# Chlamydomonas reinhardtii CHLRE_17g727300v5 – NADH:flavin oxidoreductase/NADH oxidase N-terminal domain-containing protein

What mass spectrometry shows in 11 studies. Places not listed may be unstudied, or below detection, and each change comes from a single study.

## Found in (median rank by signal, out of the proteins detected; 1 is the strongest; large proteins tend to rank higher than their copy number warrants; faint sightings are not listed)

• cultured cells	rank 760 of 2700 (9 studies, middle half 570 to 900)

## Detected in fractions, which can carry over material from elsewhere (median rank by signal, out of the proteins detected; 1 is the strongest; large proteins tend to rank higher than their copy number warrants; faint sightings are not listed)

• cultured cells, mitochondria	rank 170 of 600 (1 study)
• cultured cells, thylakoid membranes	rank 260 of 1300 (1 study)